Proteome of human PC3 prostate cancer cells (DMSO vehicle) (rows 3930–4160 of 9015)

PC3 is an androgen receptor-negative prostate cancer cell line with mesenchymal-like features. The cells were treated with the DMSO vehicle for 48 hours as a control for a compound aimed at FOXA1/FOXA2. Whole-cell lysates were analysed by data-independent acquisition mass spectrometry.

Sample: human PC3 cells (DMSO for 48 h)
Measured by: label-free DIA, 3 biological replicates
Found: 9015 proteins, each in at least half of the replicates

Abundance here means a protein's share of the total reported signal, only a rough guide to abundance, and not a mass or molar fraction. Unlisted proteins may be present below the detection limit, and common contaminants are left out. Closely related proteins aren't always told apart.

Rank	Symbol	Protein name	Amount (ppm)
3930	TTC38	Tetratricopeptide repeat protein 38	30
3931	RGS10	Regulator of G-protein signaling 10	30
3932	MRPS24	Small ribosomal subunit protein uS3m	30
3933	TNS1	Tensin-1	30
3934	KCTD3	BTB/POZ domain-containing protein KCTD3	30
3935	COQ6	Ubiquinone biosynthesis monooxygenase COQ6, mitochondrial	30
3936	CHEK1	Serine/threonine-protein kinase Chk1	30
3937	RRP36	Ribosomal RNA processing protein 36 homolog	30
3938	ASL	Argininosuccinate lyase	30
3939	CUTC	Copper homeostasis protein cutC homolog	30
3940	ACAA2	3-ketoacyl-CoA thiolase, mitochondrial	30
3941	SORL1	Sortilin-related receptor	30
3942	KCNMA1	Calcium-activated potassium channel subunit alpha-1	30
3943	FAM76A	Protein FAM76A	30
3944	REPS1	RalBP1-associated Eps domain-containing protein 1	30
3945	BIN3	Bridging integrator 3	30
3946	SPAG1	Sperm-associated antigen 1	30
3947	DIS3L	DIS3-like exonuclease 1	30
3948	URI1	Unconventional prefoldin RPB5 interactor 1	30
3949	GEMIN2	Gem-associated protein 2	30
3950	PLXNB2	Plexin-B2	30
3951	ERVK3-1	Endogenous retrovirus group K3 member 1	30
3952	SLC29A1	Equilibrative nucleoside transporter 1	30
3953	PPIL3	Peptidyl-prolyl cis-trans isomerase-like 3	30
3954	ATE1	Arginyl-tRNA--protein transferase 1	30
3955	PANK3	Pantothenate kinase 3	30
3956	INTS10	Integrator complex subunit 10	30
3957	CUL9	Cullin-9	30
3958	NCOR1	Nuclear receptor corepressor 1	30
3959	FBXO21	F-box only protein 21	30
3960	RIN1	Ras and Rab interactor 1	30
3961	PHRF1	PHD and RING finger domain-containing protein 1	30
3962	DOCK5	Dedicator of cytokinesis protein 5	30
3963	ACVR1	Activin receptor type-1	30
3964	CIT	Citron Rho-interacting kinase	30
3965	UPF3B	Regulator of nonsense transcripts 3B	30
3966	PARP16	Protein mono-ADP-ribosyltransferase PARP16	30
3967	MCCC1	Methylcrotonoyl-CoA carboxylase subunit alpha, mitochondrial	30
3968	NADSYN1	Glutamine-dependent NAD(+) synthetase	30
3969	ITM2B	Integral membrane protein 2B	30
3970	MKKS	Alternative protein MKKS	30
3971	MSTO1	Protein misato homolog 1	30
3972	ITGA5	Integrin alpha-5	30
3973	H6PD	GDH/6PGL endoplasmic bifunctional protein	30
3974	GNB1L	Guanine nucleotide-binding protein subunit beta-like protein 1	30
3975	FAM114A2	Protein FAM114A2	30
3976	PHLDA1	Pleckstrin homology-like domain family A member 1	30
3977	COMMD10	COMM domain-containing protein 10	30
3978	KEAP1	Kelch-like ECH-associated protein 1	30
3979	GTF2H4	General transcription factor IIH subunit 4	30
3980	AARS2	Alanine--tRNA ligase, mitochondrial	30
3981	YIPF2	Protein YIPF2	30
3982	LPCAT3	Lysophospholipid acyltransferase 5	30
3983	RYR3	Ryanodine receptor 3	30
3984	SPIRE1	Protein spire homolog 1	30
3985	DERPC	Decreased expression in renal and prostate cancer protein	30
3986	RPS19BP1	Active regulator of SIRT1	30
3987	BCAR1	Breast cancer anti-estrogen resistance protein 1	30
3988	MCM3AP	Germinal-center associated nuclear protein	29
3989	CHMP5	Charged multivesicular body protein 5	29
3990	KCTD5	BTB/POZ domain-containing protein KCTD5	29
3991	NFYC	Nuclear transcription factor Y subunit gamma	29
3992	FRMD6	FERM domain-containing protein 6	29
3993	DHX38	Pre-mRNA-splicing factor ATP-dependent RNA helicase PRP16	29
3994	CHCHD4	Mitochondrial intermembrane space import and assembly protein 40	29
3995	RNF20	E3 ubiquitin-protein ligase BRE1A	29
3996	WDR91	WD repeat-containing protein 91	29
3997	RRP8	Ribosomal RNA-processing protein 8	29
3998	MTMR2	Phosphatidylinositol-3,5-bisphosphate 3-phosphatase MTMR2	29
3999	TBC1D22A	TBC1 domain family member 22A	29
4000	CASKIN2	Caskin-2	29
4001	GALNT3	Polypeptide N-acetylgalactosaminyltransferase 3	29
4002	LPIN3	Phosphatidate phosphatase LPIN3	29
4003	INTS6	Integrator complex subunit 6	29
4004	SMYD3	Histone-lysine N-methyltransferase SMYD3	29
4005	BTN2A1	Butyrophilin subfamily 2 member A1	29
4006	CAPN5	Calpain-5	29
4007	ALG9	Alpha-1,2-mannosyltransferase ALG9	29
4008	IRF2BP1	Interferon regulatory factor 2-binding protein 1	29
4009	C2CD2L	Phospholipid transfer protein C2CD2L	29
4010	DPH5	Diphthine methyl ester synthase	29
4011	GLYR1	Cytokine-like nuclear factor N-PAC	29
4012	IMPA2	Inositol monophosphatase 2	29
4013	COMMD6	COMM domain-containing protein 6	29
4014	KIF14	Kinesin-like protein KIF14	29
4015	WDR45B	WD repeat domain phosphoinositide-interacting protein 3	29
4016	COG3	Conserved oligomeric Golgi complex subunit 3	29
4017	XYLT2	Xylosyltransferase 2	29
4018	DCTN5	Dynactin subunit 5	29
4019	QNG1	Queuosine 5'-phosphate N-glycosylase/hydrolase	29
4020	TSPAN6	Tetraspanin-6	29
4021	MORF4L1	Mortality factor 4-like protein 1	29
4022	MIB1	E3 ubiquitin-protein ligase MIB1	29
4023	TRIP4	Activating signal cointegrator 1	29
4024	CASTOR2	Cytosolic arginine sensor for mTORC1 subunit 2	29
4025	LARP7	La-related protein 7	29
4026	SNAP23	Synaptosomal-associated protein 23	29
4027	MRPL1	Large ribosomal subunit protein uL1m	29
4028	POU2F1	POU domain, class 2, transcription factor 1	29
4029	JMJD1C	Probable JmjC domain-containing histone demethylation protein 2C	29
4030	DDA1	DET1- and DDB1-associated protein 1	29
4031	SLC5A6	Sodium-dependent multivitamin transporter	29
4032	SUN1	SUN domain-containing protein 1	29
4033	SARS2	Serine--tRNA ligase, mitochondrial	29
4034	RAD18	E3 ubiquitin-protein ligase RAD18	29
4035	RAB29	Ras-related protein Rab-7L1	29
4036	PUDP	Pseudouridine-5'-phosphatase	29
4037	MGAT2	Alpha-1,6-mannosyl-glycoprotein 2-beta-N-acetylglucosaminyltransferase	29
4038	TOR1AIP2	Torsin-1A-interacting protein 2	29
4039	GINS2	DNA replication complex GINS protein PSF2	29
4040	CLIP2	CAP-Gly domain-containing linker protein 2	29
4041	WDR59	GATOR2 complex protein WDR59	29
4042	STYX	Serine/threonine/tyrosine-interacting protein	29
4043	MRPS12	Small ribosomal subunit protein uS12m	29
4044	PNPLA4	Patatin-like phospholipase domain-containing protein 4	29
4045	ANAPC16	Anaphase-promoting complex subunit 16	29
4046	CNPY4	Protein canopy homolog 4	29
4047	C2orf49	Ashwin	29
4048	TRIM58	E3 ubiquitin-protein ligase TRIM58	29
4049	MAP1LC3B2/MAP1LC3B	Microtubule-associated protein 1 light chain 3 beta 2	29
4050	RBM45	RNA-binding protein 45	28
4051	NRM	Nurim	28
4052	TXNDC9	Thioredoxin domain-containing protein 9	28
4053	HAUS8	HAUS augmin-like complex subunit 8	28
4054	LIN9	Protein lin-9 homolog	28
4055	LAMA5	Laminin subunit alpha-5	28
4056	ATXN3	Ataxin-3	28
4057	PUS7L	Pseudouridylate synthase PUS7L	28
4058	ECT2	Protein ECT2	28
4059	UFSP2	Ufm1-specific protease 2	28
4060	YLPM1	YLP motif-containing protein 1	28
4061	MED4	Mediator of RNA polymerase II transcription subunit 4	28
4062	RAB3A	Ras-related protein Rab-3A	28
4063	LRRFIP2	Leucine-rich repeat flightless-interacting protein 2	28
4064	TRAF2	TNF receptor-associated factor 2	28
4065	MEN1	Menin	28
4066	HOOK3	Protein Hook homolog 3	28
4067	POLB	DNA polymerase beta	28
4068	CLP1	Polyribonucleotide 5'-hydroxyl-kinase Clp1	28
4069	WWTR1	WW domain-containing transcription regulator protein 1	28
4070	SCML2	Sex comb on midleg-like protein 2	28
4071	CST3	Cystatin-C	28
4072	NAGA	Alpha-N-acetylgalactosaminidase	28
4073	LRPAP1	Alpha-2-macroglobulin receptor-associated protein	28
4074	EXOG	Nuclease EXOG, mitochondrial	28
4075	ANKRD13A	Ankyrin repeat domain-containing protein 13A	28
4076	DSCC1	Sister chromatid cohesion protein DCC1	28
4077	PIK3R4	Phosphoinositide 3-kinase regulatory subunit 4	28
4078	RAD50	DNA repair protein RAD50	28
4079	PANK2	Pantothenate kinase 2, mitochondrial	28
4080	MAX	Protein max	28
4081	CDC42EP4	Cdc42 effector protein 4	28
4082	ZNF280D	Zinc finger protein 280D	28
4083	TUT1	Speckle targeted PIP5K1A-regulated poly(A) polymerase	28
4084	CCDC71L	Coiled-coil domain-containing protein 71L	28
4085	BCKDK	Branched-chain alpha-ketoacid dehydrogenase kinase	28
4086	ABT1	Activator of basal transcription 1	28
4087	TMCC3	Transmembrane and coiled-coil domain protein 3	28
4088	FAM162A	Protein FAM162A	28
4089	R3HCC1	R3H and coiled-coil domain-containing protein 1	28
4090	DIABLO	Diablo IAP-binding mitochondrial protein	28
4091	CGAS	Cyclic GMP-AMP synthase	28
4092	VPS8	Vacuolar protein sorting-associated protein 8 homolog	28
4093	ALG1	Chitobiosyldiphosphodolichol beta-mannosyltransferase	28
4094	MIOS	GATOR2 complex protein MIOS	28
4095	ADPGK	ADP-dependent glucokinase	28
4096	TRIM32	E3 ubiquitin-protein ligase TRIM32	28
4097	C8orf33	UPF0488 protein C8orf33	28
4098	MFN2	Mitofusin-2	28
4099	CRYL1	Lambda-crystallin homolog	28
4100	MAEA	E3 ubiquitin-protein transferase MAEA	28
4101	CWC22	Pre-mRNA-splicing factor CWC22 homolog	28
4102	DOCK10	Dedicator of cytokinesis protein 10	28
4103	CHKA	Choline kinase alpha	28
4104	APAF1	Apoptotic protease-activating factor 1	28
4105	PTPRF	Receptor-type tyrosine-protein phosphatase F	28
4106	ATP2B4	Plasma membrane calcium-transporting ATPase 4	28
4107	ANO6	Anoctamin-6	28
4108	DCAF6	DDB1- and CUL4-associated factor 6	28
4109	RPUSD2	Pseudouridylate synthase RPUSD2	28
4110	KBTBD4	Kelch repeat and BTB domain-containing protein 4	28
4111	MMAB	Corrinoid adenosyltransferase MMAB	28
4112	ZNF800	Zinc finger protein 800	28
4113	POMGNT1	Protein O-linked-mannose beta-1,2-N-acetylglucosaminyltransferase 1	28
4114	PPWD1	Peptidylprolyl isomerase domain and WD repeat-containing protein 1	28
4115	DPP7	Dipeptidyl peptidase 2	28
4116	ZBTB7A	Zinc finger and BTB domain-containing protein 7A	28
4117	SUPT4H1	Transcription elongation factor SPT4	28
4118	AVEN	Cell death regulator Aven	28
4119	KAT7	Histone acetyltransferase KAT7	28
4120	CBX8	Chromobox protein homolog 8	28
4121	FYCO1	FYVE and coiled-coil domain-containing protein 1	27
4122	UTP25	U3 small nucleolar RNA-associated protein 25 homolog	27
4123	EML3	Echinoderm microtubule-associated protein-like 3	27
4124	SLC25A40	Mitochondrial glutathione transporter SLC25A40	27
4125	FN3KRP	Ketosamine-3-kinase	27
4126	GPALPP1	GPALPP motifs-containing protein 1	27
4127	STBD1	Starch-binding domain-containing protein 1	27
4128	SIK3	Serine/threonine-protein kinase SIK3	27
4129	NARF	Nuclear prelamin A recognition factor	27
4130	SPTLC3	Serine palmitoyltransferase 3	27
4131	BUD23	18S rRNA (guanine-N(7))-methyltransferase	27
4132	PAK1	Serine/threonine-protein kinase PAK 1	27
4133	HEXIM1	Protein HEXIM1	27
4134	C2CD5	C2 domain-containing protein 5	27
4135	NECTIN2	Nectin-2	27
4136	TELO2	Telomere length regulation protein TEL2 homolog	27
4137	URB2	Unhealthy ribosome biogenesis protein 2 homolog	27
4138	HERC1	Probable E3 ubiquitin-protein ligase HERC1	27
4139	IPO13	Importin-13	27
4140	ZMYM3	Zinc finger MYM-type protein 3	27
4141	NTMT1	N-terminal Xaa-Pro-Lys N-methyltransferase 1	27
4142	DYRK1A	Dual specificity tyrosine-phosphorylation-regulated kinase 1A	27
4143	CPS1	Carbamoyl-phosphate synthase [ammonia], mitochondrial	27
4144	ZCCHC3	Zinc finger CCHC domain-containing protein 3	27
4145	CDC42BPA	Serine/threonine-protein kinase MRCK alpha	27
4146	RBM38	RNA-binding protein 38	27
4147	SACS	Sacsin	27
4148	STEAP3	Metalloreductase STEAP3	27
4149	UBE2G1	Ubiquitin-conjugating enzyme E2 G1	27
4150	CTDP1	RNA polymerase II subunit A C-terminal domain phosphatase	27
4151	GATC	Glutamyl-tRNA(Gln) amidotransferase subunit C, mitochondrial	27
4152	CHM	Rab proteins geranylgeranyltransferase component A 1	27
4153	TRIM16	Tripartite motif-containing protein 16	27
4154	SLC37A3	Sugar phosphate exchanger 3	27
4155	PITHD1	PITH domain-containing protein 1	27
4156	TCTN3	Tectonic-3	27
4157	TPRG1L	Tumor protein p63-regulated gene 1-like protein	27
4158	ARHGAP27	Rho GTPase-activating protein 27	27
4159	RNF181	E3 ubiquitin-protein ligase RNF181	27
4160	KIAA1217	Sickle tail protein homolog	27